**Bos taurus FBLIM1 – Filamin-binding LIM protein 1**

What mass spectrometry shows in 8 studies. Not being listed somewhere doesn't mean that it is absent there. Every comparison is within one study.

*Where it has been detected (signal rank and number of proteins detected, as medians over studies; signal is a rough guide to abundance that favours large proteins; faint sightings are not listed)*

- myoblasts; no. 1100 of 4800 (1 study)
- granulosa cells; no. 1300 of 4100 (1 study)
- rumen epithelium; no. 1300 of 3000 (1 study)
- endometrial epithelial cells; no. 1100 of 1700 (1 study)
- corpus luteum; no. 1200 of 1700 (1 study)
- MDBK cells; no. 1700 of 3100 (1 study)
- MDBK cells (Bos taurus with Caprine alphaherpesvirus 1); no. 1800 of 3100 (1 study)
- kidney; no. 3300 of 5200 (1 study)

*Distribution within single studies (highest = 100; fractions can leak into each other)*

- ovarian medulla decellularized extracellular matrix 100, ovarian cortex decellularized extracellular matrix 65, endometrium decellularized extracellular matrix 40, oviduct decellularized extracellular matrix 28

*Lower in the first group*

- primary bovine myoblast lines derived from skeletal muscle and expanded in culture; conventional differentiation medium vs undifferentiated myoblasts in myoblast medium: 1.4-fold (n=2)